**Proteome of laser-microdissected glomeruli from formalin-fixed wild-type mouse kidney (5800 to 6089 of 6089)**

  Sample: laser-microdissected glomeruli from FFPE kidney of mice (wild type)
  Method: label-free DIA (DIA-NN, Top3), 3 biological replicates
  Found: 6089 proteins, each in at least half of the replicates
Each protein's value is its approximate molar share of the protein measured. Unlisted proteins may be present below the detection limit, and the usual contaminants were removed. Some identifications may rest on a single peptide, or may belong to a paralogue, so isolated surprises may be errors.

5800. Rab25 (Ras-related protein Rab-25): 6.4 ppm
5801. Ndst1 (Bifunctional heparan sulfate N-deacetylase/N-sulfotransferase 1): 6.4 ppm, seen in 2 of 3
5802. Mrps11 (Small ribosomal subunit protein uS11m): 6.4 ppm, seen in 2 of 3
5803. Ociad2 (OCIA domain-containing protein 2): 6.3 ppm, seen in 2 of 3
5804. Cib2 (Calcium and integrin-binding family member 2): 6.3 ppm, seen in 2 of 3
5805. Zdhhc18 (Palmitoyltransferase ZDHHC18): 6.3 ppm
5806. Clgn (Calmegin): 6.3 ppm, seen in 2 of 3
5807. Uqcc5 (Ubiquinol-cytochrome c reductase complex assembly factor 5): 6.3 ppm
5808. Hook2 (Protein Hook homolog 2): 6.3 ppm, seen in 2 of 3
5809. Cuedc1 (CUE domain-containing protein 1): 6.3 ppm
5810. Matn2 (Matrilin-2): 6.3 ppm
5811. Custos (Protein CUSTOS): 6.2 ppm
5812. Mob3b (MOB kinase activator 3B): 6.2 ppm, seen in 2 of 3
5813. Slc22a4 (Solute carrier family 22 member 4): 6.2 ppm, seen in 2 of 3
5814. Misp (Mitotic interactor and substrate of PLK1): 6.2 ppm, seen in 2 of 3
5815. Epcam (Epithelial cell adhesion molecule): 6.2 ppm, seen in 2 of 3
5816. Hlcs (Biotin--protein ligase): 6.2 ppm, seen in 2 of 3
5817. Abhd6 (Monoacylglycerol lipase ABHD6): 6.2 ppm, seen in 2 of 3
5818. Slc2a1 (Solute carrier family 2, facilitated glucose transporter member 1): 6.2 ppm
5819. Gla (Alpha-galactosidase A): 6.2 ppm, seen in 2 of 3
5820. Tut4 (Terminal uridylyltransferase 4): 6.1 ppm, seen in 2 of 3
5821. Hira (Protein HIRA): 6.1 ppm, seen in 2 of 3
5822. Slc12a5/Slc12a6 (Solute carrier family 12 member 5): 6.1 ppm, seen in 2 of 3
5823. Timm9 (Mitochondrial import inner membrane translocase subunit Tim9): 6.1 ppm, seen in 2 of 3
5824. Tbc1d4 (TBC1 domain family member 4): 6.1 ppm
5825. Tcf12/Tcf4 (Transcription factor 12): 6.1 ppm
5826. Slc26a11 (Sodium-independent sulfate anion transporter): 6.1 ppm, seen in 2 of 3
5827. Rcor1 (REST corepressor 1): 6.1 ppm, seen in 2 of 3
5828. Ston2 (Stonin-2): 6.1 ppm
5829. Ubac1 (Ubiquitin-associated domain-containing protein 1): 6.1 ppm, seen in 2 of 3
5830. Cmip (C-Maf-inducing protein): 6 ppm, seen in 2 of 3
5831. Itpkc (Inositol-trisphosphate 3-kinase C): 6 ppm, seen in 2 of 3
5832. Itgb6 (Integrin beta-6): 6 ppm, seen in 2 of 3
5833. Unc93b1 (Protein unc-93 homolog B1): 6 ppm, seen in 2 of 3
5834. Pcdhga4 (Protocadherin gamma-A4): 6 ppm, seen in 2 of 3
5835. Rpusd4 (Pseudouridylate synthase RPUSD4, mitochondrial): 5.9 ppm, seen in 2 of 3
5836. Synpo2 (Synaptopodin-2): 5.9 ppm, seen in 2 of 3
5837. Psmg4 (Proteasome assembly chaperone 4): 5.9 ppm, seen in 2 of 3
5838. Trub1 (Pseudouridylate synthase TRUB1): 5.9 ppm, seen in 2 of 3
5839. Nanp (N-acylneuraminate-9-phosphatase): 5.9 ppm
5840. Tgfbr2 (TGF-beta receptor type-2): 5.9 ppm
5841. Rrad (GTP-binding protein RAD): 5.9 ppm
5842. B3glct (Beta-1,3-glucosyltransferase): 5.9 ppm, seen in 2 of 3
5843. Sp3 (Transcription factor Sp3): 5.9 ppm, seen in 2 of 3
5844. Ppcdc (Phosphopantothenoylcysteine decarboxylase): 5.9 ppm
5845. Mrgbp (MRG/MORF4L-binding protein): 5.9 ppm
5846. Atg4b (Cysteine protease ATG4B): 5.9 ppm
5847. Rhbdl3 (Rhomboid-related protein 3): 5.9 ppm, seen in 2 of 3
5848. Mib2 (E3 ubiquitin-protein ligase MIB2): 5.9 ppm, seen in 2 of 3
5849. Utp15 (U3 small nucleolar RNA-associated protein 15 homolog): 5.8 ppm
5850. Lrmda (Leucine-rich melanocyte differentiation-associated protein): 5.8 ppm, seen in 2 of 3
5851. Elf1 (ETS-related transcription factor Elf-1): 5.8 ppm, seen in 2 of 3
5852. Septin6 (Septin-6): 5.8 ppm, seen in 2 of 3
5853. Cyp2e1 (Cytochrome P450 2E1): 5.8 ppm, seen in 2 of 3
5854. B9d1 (B9 domain-containing protein 1): 5.8 ppm, seen in 2 of 3
5855. Rpusd3 (Mitochondrial mRNA pseudouridine synthase Rpusd3): 5.7 ppm, seen in 2 of 3
5856. Micu1 (Calcium uptake protein 1, mitochondrial): 5.7 ppm, seen in 2 of 3
5857. Nsd1 (Histone-lysine N-methyltransferase, H3 lysine-36 specific): 5.7 ppm
5858. Chek2 (Serine/threonine-protein kinase Chk2): 5.7 ppm, seen in 2 of 3
5859. Zfp37 (Zinc finger protein 37): 5.7 ppm
5860. Pum3 (Pumilio homolog 3): 5.7 ppm
5861. Cerk (Ceramide kinase): 5.6 ppm
5862. Atl1 (Atlastin-1): 5.6 ppm
5863. Timm17b (Mitochondrial import inner membrane translocase subunit Tim17-B): 5.6 ppm, seen in 2 of 3
5864. Map3k1 (Mitogen-activated protein kinase kinase kinase 1): 5.6 ppm
5865. Prcp (Lysosomal Pro-X carboxypeptidase): 5.6 ppm, seen in 2 of 3
5866. Virma (Protein virilizer homolog): 5.5 ppm, seen in 2 of 3
5867. Sfrp1 (Secreted frizzled-related protein 1): 5.5 ppm, seen in 2 of 3
5868. Nop14 (Nucleolar protein 14): 5.5 ppm, seen in 2 of 3
5869. Fpgs (Folylpolyglutamate synthase, mitochondrial): 5.5 ppm, seen in 2 of 3
5870. Med21 (Mediator of RNA polymerase II transcription subunit 21): 5.5 ppm
5871. Mtnd1 (NADH-ubiquinone oxidoreductase chain 1): 5.5 ppm, seen in 2 of 3
5872. Cachd1 (VWFA and cache domain-containing protein 1): 5.5 ppm, seen in 2 of 3
5873. Nol4l (Nucleolar protein 4-like): 5.5 ppm, seen in 2 of 3
5874. Q8R3Y5 (Uncharacterized protein C19orf47 homolog): 5.5 ppm
5875. Ogn (Mimecan): 5.5 ppm
5876. Pten (Phosphatidylinositol 3,4,5-trisphosphate 3-phosphatase and dual-specificity protein phosphatase PTEN): 5.4 ppm, seen in 2 of 3
5877. Sgf29 (SAGA-associated factor 29): 5.4 ppm, seen in 2 of 3
5878. Nop16 (Nucleolar protein 16): 5.4 ppm, seen in 2 of 3
5879. Mnat1 (CDK-activating kinase assembly factor MAT1): 5.4 ppm, seen in 2 of 3
5880. Efhb (EF-hand domain-containing family member B): 5.4 ppm
5881. Gale (UDP-glucose 4-epimerase): 5.4 ppm, seen in 2 of 3
5882. Lrrc14 (Leucine-rich repeat-containing protein 14): 5.4 ppm, seen in 2 of 3
5883. Itfg2 (KICSTOR complex protein ITFG2): 5.3 ppm, seen in 2 of 3
5884. Phykpl (5-phosphohydroxy-L-lysine phospho-lyase): 5.3 ppm, seen in 2 of 3
5885. Dgcr8 (Microprocessor complex subunit DGCR8): 5.3 ppm
5886. Jmy (Junction-mediating and -regulatory protein): 5.3 ppm, seen in 2 of 3
5887. Klf16 (Krueppel-like factor 16): 5.3 ppm
5888. Rpp38 (Ribonuclease P protein subunit p38): 5.3 ppm
5889. Rit1 (GTP-binding protein Rit1): 5.3 ppm
5890. Amotl1 (Angiomotin-like protein 1): 5.3 ppm, seen in 2 of 3
5891. Vmp1 (Vacuole membrane protein 1): 5.3 ppm, seen in 2 of 3
5892. Mrs2 (Magnesium transporter MRS2 homolog, mitochondrial): 5.2 ppm, seen in 2 of 3
5893. Mgmt (Methylated-DNA--protein-cysteine methyltransferase): 5.2 ppm
5894. Pdcd2l (Programmed cell death protein 2-like): 5.2 ppm
5895. Q8K207 (Uncharacterized protein C1orf21 homolog): 5.2 ppm, seen in 2 of 3
5896. Evc2 (Limbin): 5.2 ppm
5897. Igkv9-120 (Immunoglobulin kappa chain variable 9-120): 5.2 ppm, seen in 2 of 3
5898. Dolk (Dolichol kinase): 5.2 ppm, seen in 2 of 3
5899. Eral1 (GTPase Era, mitochondrial): 5.2 ppm, seen in 2 of 3
5900. Ube3b (Ubiquitin-protein ligase E3B): 5.2 ppm, seen in 2 of 3
5901. Slc4a7 (Sodium bicarbonate cotransporter 3): 5.2 ppm
5902. Klhl22 (Kelch-like protein 22): 5.2 ppm, seen in 2 of 3
5903. Trim41 (E3 ubiquitin-protein ligase TRIM41): 5.2 ppm
5904. Nbr1 (Next to BRCA1 gene 1 protein): 5.2 ppm, seen in 2 of 3
5905. Kpna2 (Importin subunit alpha-1): 5.1 ppm, seen in 2 of 3
5906. Fas (Tumor necrosis factor receptor superfamily member 6): 5.1 ppm, seen in 2 of 3
5907. Kifc3 (Kinesin-like protein KIFC3): 5.1 ppm
5908. Erf (ETS domain-containing transcription factor ERF): 5.1 ppm, seen in 2 of 3
5909. Armt1 (Damage-control phosphatase ARMT1): 5.1 ppm, seen in 2 of 3
5910. Kcnab2 (Voltage-gated potassium channel subunit beta-2): 5.1 ppm, seen in 2 of 3
5911. Glb1l2 (Beta-galactosidase-1-like protein 2): 5.1 ppm, seen in 2 of 3
5912. Fbxl20 (F-box/LRR-repeat protein 20): 5.1 ppm, seen in 2 of 3
5913. Usp38 (Ubiquitin carboxyl-terminal hydrolase 38): 5.1 ppm, seen in 2 of 3
5914. Ap5b1 (AP-5 complex subunit beta-1): 5 ppm
5915. Celf1 (CUGBP Elav-like family member 1): 5 ppm, seen in 2 of 3
5916. Rassf10 (Ras association domain-containing protein 10): 5 ppm, seen in 2 of 3
5917. Xpo6 (Exportin-6): 5 ppm, seen in 2 of 3
5918. Ushbp1 (Harmonin-binding protein USHBP1): 5 ppm, seen in 2 of 3
5919. Mrfap1 (MORF4 family-associated protein 1): 5 ppm
5920. Npm3 (Nucleoplasmin-3): 4.9 ppm, seen in 2 of 3
5921. Amy1 (Alpha-amylase 1): 4.9 ppm, seen in 2 of 3
5922. Mknk1 (MAP kinase-interacting serine/threonine-protein kinase 1): 4.9 ppm, seen in 2 of 3
5923. TCAIM (T-cell activation inhibitor, mitochondrial): 4.9 ppm, seen in 2 of 3
5924. Dbr1 (Lariat debranching enzyme): 4.9 ppm, seen in 2 of 3
5925. Srp19 (Signal recognition particle 19 kDa protein): 4.8 ppm, seen in 2 of 3
5926. Med17 (Mediator of RNA polymerase II transcription subunit 17): 4.8 ppm
5927. Dgke (Diacylglycerol kinase epsilon): 4.8 ppm, seen in 2 of 3
5928. Nepro (Nucleolus and neural progenitor protein): 4.8 ppm, seen in 2 of 3
5929. Naa40 (N-alpha-acetyltransferase 40): 4.8 ppm
5930. Rsrp1 (Arginine/serine-rich protein 1): 4.8 ppm, seen in 2 of 3
5931. Traf7 (E3 ubiquitin-protein ligase TRAF7): 4.8 ppm, seen in 2 of 3
5932. Tyms (Thymidylate synthase): 4.8 ppm, seen in 2 of 3
5933. Igsf3 (Immunoglobulin superfamily member 3): 4.8 ppm, seen in 2 of 3
5934. Kdm1b (Lysine-specific histone demethylase 1B): 4.8 ppm, seen in 2 of 3
5935. Bud13 (BUD13 homolog): 4.8 ppm, seen in 2 of 3
5936. Sparcl1 (SPARC-like protein 1): 4.8 ppm, seen in 2 of 3
5937. Chuk (Inhibitor of nuclear factor kappa-B kinase subunit alpha): 4.7 ppm
5938. Tcp11l2 (T-complex protein 11-like protein 2): 4.7 ppm
5939. St6gal1 (Beta-galactoside alpha-2,6-sialyltransferase 1): 4.7 ppm, seen in 2 of 3
5940. Plcl2 (Inactive phospholipase C-like protein 2): 4.7 ppm, seen in 2 of 3
5941. Cdc14a (Dual specificity protein phosphatase CDC14A): 4.7 ppm, seen in 2 of 3
5942. Ablim3 (Actin-binding LIM protein 3): 4.7 ppm
5943. Dchs1 (Protocadherin-16): 4.7 ppm
5944. Hal (Histidine ammonia-lyase): 4.7 ppm, seen in 2 of 3
5945. Senp1 (Sentrin-specific protease 1): 4.6 ppm, seen in 2 of 3
5946. Jade1 (Protein Jade-1): 4.6 ppm, seen in 2 of 3
5947. Prr5 (Proline-rich protein 5): 4.6 ppm, seen in 2 of 3
5948. Eif1ad (Probable RNA-binding protein EIF1AD): 4.6 ppm, seen in 2 of 3
5949. Hnf1b (Hepatocyte nuclear factor 1-beta): 4.6 ppm, seen in 2 of 3
5950. Vkorc1l1 (Vitamin K epoxide reductase complex subunit 1-like protein 1): 4.6 ppm
5951. Rbmx2 (RNA-binding motif protein, X-linked 2): 4.5 ppm, seen in 2 of 3
5952. Erc2 (ERC protein 2): 4.5 ppm, seen in 2 of 3
5953. Cep68 (Centrosomal protein of 68 kDa): 4.5 ppm, seen in 2 of 3
5954. Prnp (Major prion protein): 4.5 ppm, seen in 2 of 3
5955. Rap1gap (Rap1 GTPase-activating protein 1): 4.5 ppm, seen in 2 of 3
5956. Commd8 (COMM domain-containing protein 8): 4.5 ppm, seen in 2 of 3
5957. Rap2b (Ras-related protein Rap-2b): 4.5 ppm, seen in 2 of 3
5958. Sirt4 (NAD-dependent protein lipoamidase sirtuin-4, mitochondrial): 4.5 ppm
5959. Znf526 (Zinc finger protein 526): 4.4 ppm, seen in 2 of 3
5960. Tmcc2 (Transmembrane and coiled-coil domains protein 2): 4.4 ppm, seen in 2 of 3
5961. Bin3 (Bridging integrator 3): 4.4 ppm
5962. Rabac1 (Prenylated Rab acceptor protein 1): 4.4 ppm, seen in 2 of 3
5963. Kansl3 (KAT8 regulatory NSL complex subunit 3): 4.4 ppm, seen in 2 of 3
5964. Frmd4b (FERM domain-containing protein 4B): 4.4 ppm, seen in 2 of 3
5965. Ddx49 (Probable ATP-dependent RNA helicase DDX49): 4.3 ppm
5966. Snx24 (Sorting nexin-24): 4.3 ppm
5967. LRWD1 (Leucine-rich repeat and WD repeat-containing protein 1): 4.3 ppm, seen in 2 of 3
5968. Rgs10 (Regulator of G-protein signaling 10): 4.3 ppm, seen in 2 of 3
5969. Herc2 (E3 ubiquitin-protein ligase HERC2): 4.3 ppm, seen in 2 of 3
5970. Them4 (Acyl-coenzyme A thioesterase THEM4): 4.2 ppm, seen in 2 of 3
5971. Topors (E3 ubiquitin-protein ligase Topors): 4.2 ppm, seen in 2 of 3
5972. Bltp1 (Bridge-like lipid transfer protein family member 1): 4.2 ppm, seen in 2 of 3
5973. Dmac2l (ATP synthase subunit s, mitochondrial): 4.2 ppm, seen in 2 of 3
5974. Lin54 (Protein lin-54 homolog): 4.2 ppm, seen in 2 of 3
5975. Sh2d3c (SH2 domain-containing protein 3C): 4.2 ppm
5976. Prune2 (Protein prune homolog 2): 4.2 ppm, seen in 2 of 3
5977. Sfrp2 (Secreted frizzled-related protein 2): 4.2 ppm, seen in 2 of 3
5978. Tspan14 (Tetraspanin-14): 4.2 ppm, seen in 2 of 3
5979. Stk39 (STE20/SPS1-related proline-alanine-rich protein kinase): 4.1 ppm, seen in 2 of 3
5980. Phyhipl (Phytanoyl-CoA hydroxylase-interacting protein-like): 4.1 ppm, seen in 2 of 3
5981. Myo1g (Unconventional myosin-Ig): 4.1 ppm
5982. Ccdc117 (Coiled-coil domain-containing protein 117): 4.1 ppm, seen in 2 of 3
5983. Tmem38b (Trimeric intracellular cation channel type B): 4.1 ppm, seen in 2 of 3
5984. Frmd6 (FERM domain-containing protein 6): 4.1 ppm, seen in 2 of 3
5985. Etfrf1 (Electron transfer flavoprotein regulatory factor 1): 4.1 ppm, seen in 2 of 3
5986. Ppan (Suppressor of SWI4 1 homolog): 4.1 ppm, seen in 2 of 3
5987. Vps41 (Vacuolar protein sorting-associated protein 41 homolog): 4 ppm, seen in 2 of 3
5988. Cmtm3 (CKLF-like MARVEL transmembrane domain-containing protein 3): 4 ppm, seen in 2 of 3
5989. Tigar (Fructose-2,6-bisphosphatase TIGAR): 4 ppm
5990. Zhx1 (Zinc fingers and homeoboxes protein 1): 4 ppm, seen in 2 of 3
5991. Mgat2 (Alpha-1,6-mannosyl-glycoprotein 2-beta-N-acetylglucosaminyltransferase): 4 ppm
5992. Golph3l (Golgi phosphoprotein 3-like): 4 ppm, seen in 2 of 3
5993. Rif1 (Telomere-associated protein RIF1): 4 ppm, seen in 2 of 3
5994. Fyb1 (FYN-binding protein 1): 3.9 ppm, seen in 2 of 3
5995. Ino80 (Chromatin-remodeling ATPase INO80): 3.9 ppm, seen in 2 of 3
5996. Nfkbia (NF-kappa-B inhibitor alpha): 3.9 ppm, seen in 2 of 3
5997. Rcl1 (RNA 3'-terminal phosphate cyclase-like protein): 3.9 ppm, seen in 2 of 3
5998. Retreg1 (Reticulophagy regulator 1): 3.8 ppm, seen in 2 of 3
5999. Fut11 (GDP-fucose protein O-fucosyltransferase 4): 3.8 ppm, seen in 2 of 3
6000. Znf346 (Zinc finger protein 346): 3.8 ppm, seen in 2 of 3
6001. Mettl15 (12S rRNA N(4)-cytidine methyltransferase METTL15): 3.8 ppm
6002. Hace1 (E3 ubiquitin-protein ligase HACE1): 3.8 ppm, seen in 2 of 3
6003. Ccdc8 (Coiled-coil domain-containing protein 8 homolog): 3.8 ppm
6004. Ddx31 (ATP-dependent DNA helicase DDX31): 3.8 ppm, seen in 2 of 3
6005. Ccpg1 (Cell cycle progression protein 1): 3.8 ppm, seen in 2 of 3
6006. Masp2 (Mannan-binding lectin serine protease 2): 3.7 ppm
6007. Spp1 (Osteopontin): 3.7 ppm, seen in 2 of 3
6008. Nr5a1 (Steroidogenic factor 1): 3.7 ppm
6009. Rrm2 (Ribonucleoside-diphosphate reductase subunit M2): 3.7 ppm, seen in 2 of 3
6010. Uri1 (Unconventional prefoldin RPB5 interactor): 3.7 ppm, seen in 2 of 3
6011. Sav1 (Protein salvador homolog 1): 3.7 ppm, seen in 2 of 3
6012. Ctc1 (CST complex subunit CTC1): 3.6 ppm, seen in 2 of 3
6013. Slc30a6 (Zinc transporter 6): 3.6 ppm, seen in 2 of 3
6014. Peg3 (Paternally-expressed gene 3 protein): 3.6 ppm, seen in 2 of 3
6015. Prim2 (DNA primase large subunit): 3.6 ppm, seen in 2 of 3
6016. Isoc2b (Isochorismatase domain-containing protein 2B): 3.4 ppm, seen in 2 of 3
6017. Slc46a1 (Proton-coupled folate transporter): 3.4 ppm, seen in 2 of 3
6018. Ackr3 (Atypical chemokine receptor 3): 3.4 ppm, seen in 2 of 3
6019. Fez2 (Fasciculation and elongation protein zeta-2): 3.4 ppm, seen in 2 of 3
6020. Tbc1d12 (TBC1 domain family member 12): 3.4 ppm, seen in 2 of 3
6021. Alg11 (GDP-Man:Man(3)GlcNAc(2)-PP-Dol alpha-1,2-mannosyltransferase): 3.3 ppm, seen in 2 of 3
6022. Phc1 (Polyhomeotic-like protein 1): 3.3 ppm, seen in 2 of 3
6023. Pias4 (E3 SUMO-protein ligase PIAS4): 3.3 ppm, seen in 2 of 3
6024. Amotl2 (Angiomotin-like protein 2): 3.3 ppm, seen in 2 of 3
6025. Slc2a3 (Solute carrier family 2, facilitated glucose transporter member 3): 3.3 ppm, seen in 2 of 3
6026. Ifngr1 (Interferon gamma receptor 1): 3.3 ppm, seen in 2 of 3
6027. Sirt7 (NAD-dependent protein deacetylase sirtuin-7): 3.3 ppm, seen in 2 of 3
6028. Ccdc126 (Coiled-coil domain-containing protein 126): 3.2 ppm
6029. Dcaf1 (DDB1- and CUL4-associated factor 1): 3.2 ppm, seen in 2 of 3
6030. Atg4a (Cysteine protease ATG4A): 3.2 ppm, seen in 2 of 3
6031. P01662 (Ig kappa chain V-III region ABPC 22/PC 9245): 3.2 ppm, seen in 2 of 3
6032. Ell (RNA polymerase II elongation factor ELL): 3.1 ppm, seen in 2 of 3
6033. Exoc6 (Exocyst complex component 6): 3.1 ppm, seen in 2 of 3
6034. Ofd1 (Centriole and centriolar satellite protein OFD1): 3.1 ppm, seen in 2 of 3
6035. Usp40 (Ubiquitin carboxyl-terminal hydrolase 40): 3.1 ppm, seen in 2 of 3
6036. Slc35b1 (Solute carrier family 35 member B1): 3 ppm, seen in 2 of 3
6037. Hycc1 (Hyccin): 3 ppm
6038. Hirip3 (HIRA-interacting protein 3): 3 ppm
6039. Xylt2 (Xylosyltransferase 2): 2.9 ppm, seen in 2 of 3
6040. Pip5k1a (Phosphatidylinositol 4-phosphate 5-kinase type-1 alpha): 2.9 ppm
6041. Fbxo30 (F-box only protein 30): 2.9 ppm, seen in 2 of 3
6042. Dnmbp (Dynamin-binding protein): 2.9 ppm, seen in 2 of 3
6043. Epx (Eosinophil peroxidase): 2.9 ppm
6044. Rpl7l1 (Large ribosomal subunit protein uL30-like 1): 2.8 ppm, seen in 2 of 3
6045. Crybg3 (Beta/gamma crystallin domain-containing protein 3): 2.8 ppm, seen in 2 of 3
6046. Rnf123 (E3 ubiquitin-protein ligase RNF123): 2.8 ppm, seen in 2 of 3
6047. Synm (Synemin): 2.8 ppm, seen in 2 of 3
6048. Usp12 (Ubiquitin carboxyl-terminal hydrolase 12): 2.7 ppm, seen in 2 of 3
6049. Tlcd1 (TLC domain-containing protein 1): 2.7 ppm, seen in 2 of 3
6050. Ppm1e (Protein phosphatase 1E): 2.7 ppm, seen in 2 of 3
6051. Klhdc10 (Kelch domain-containing protein 10): 2.7 ppm, seen in 2 of 3
6052. Pkia (cAMP-dependent protein kinase inhibitor alpha): 2.7 ppm, seen in 2 of 3
6053. Myo1f (Unconventional myosin-If): 2.6 ppm, seen in 2 of 3
6054. Cib1 (Calcium and integrin-binding protein 1): 2.6 ppm, seen in 2 of 3
6055. Hat1 (Histone acetyltransferase type B catalytic subunit): 2.6 ppm, seen in 2 of 3
6056. Rprd1a (Regulation of nuclear pre-mRNA domain-containing protein 1A): 2.6 ppm, seen in 2 of 3
6057. Mrpl33 (Large ribosomal subunit protein bL33m): 2.5 ppm, seen in 2 of 3
6058. Atm (Serine-protein kinase ATM): 2.5 ppm, seen in 2 of 3
6059. Usb1 (U6 snRNA phosphodiesterase 1): 2.5 ppm, seen in 2 of 3
6060. Rnf6 (E3 ubiquitin-protein ligase RNF6): 2.5 ppm, seen in 2 of 3
6061. Ift74 (Intraflagellar transport protein 74 homolog): 2.5 ppm, seen in 2 of 3
6062. Pole4 (DNA polymerase epsilon subunit 4): 2.5 ppm, seen in 2 of 3
6063. Nt5dc1 (5'-nucleotidase domain-containing protein 1): 2.4 ppm, seen in 2 of 3
6064. Cul7/Cul9 (Cullin-7): 2.4 ppm, seen in 2 of 3
6065. Ccm2 (Cerebral cavernous malformations protein 2 homolog): 2.4 ppm, seen in 2 of 3
6066. Ttc32 (Tetratricopeptide repeat protein 32): 2.4 ppm, seen in 2 of 3
6067. Tmem186 (Transmembrane protein 186): 2.4 ppm, seen in 2 of 3
6068. Fem1b (Protein fem-1 homolog B): 2.3 ppm, seen in 2 of 3
6069. Nhej1 (Non-homologous end-joining factor 1): 2.3 ppm, seen in 2 of 3
6070. Taok2 (Serine/threonine-protein kinase TAO2): 2.3 ppm, seen in 2 of 3
6071. Tfcp2l1 (Transcription factor CP2-like protein 1): 2.2 ppm, seen in 2 of 3
6072. Fiz1 (Flt3-interacting zinc finger protein 1): 2.2 ppm, seen in 2 of 3
6073. Rcbtb1 (RCC1 and BTB domain-containing protein 1): 2.1 ppm, seen in 2 of 3
6074. Cend1 (Cell cycle exit and neuronal differentiation protein 1): 2.1 ppm, seen in 2 of 3
6075. Gpbp1l1 (Vasculin-like protein 1): 2.1 ppm, seen in 2 of 3
6076. Usp11 (Ubiquitin carboxyl-terminal hydrolase 11): 2 ppm, seen in 2 of 3
6077. Dhx57 (Putative ATP-dependent RNA helicase DHX57): 2 ppm, seen in 2 of 3
6078. F2rl3 (Proteinase-activated receptor 4): 1.9 ppm, seen in 2 of 3
6079. Tmco3 (Transmembrane and coiled-coil domain-containing protein 3): 1.9 ppm, seen in 2 of 3
6080. Xiap (E3 ubiquitin-protein ligase XIAP): 1.9 ppm, seen in 2 of 3
6081. Gdpgp1 (GDP-D-glucose phosphorylase 1): 1.9 ppm, seen in 2 of 3
6082. Map3k6 (Mitogen-activated protein kinase kinase kinase 6): 1.8 ppm, seen in 2 of 3
6083. Ptpn18 (Tyrosine-protein phosphatase non-receptor type 18): 1.8 ppm, seen in 2 of 3
6084. Pno1 (RNA-binding protein PNO1): 1.8 ppm, seen in 2 of 3
6085. Telo2 (Telomere length regulation protein TEL2 homolog): 1.7 ppm, seen in 2 of 3
6086. Med8 (Mediator of RNA polymerase II transcription subunit 8): 1.6 ppm, seen in 2 of 3
6087. Neurl4 (Neuralized-like protein 4): 1.4 ppm, seen in 2 of 3
6088. Med12 (Mediator of RNA polymerase II transcription subunit 12): 1.3 ppm, seen in 2 of 3
6089. Cd14 (Monocyte differentiation antigen CD14): 1 ppm, seen in 2 of 3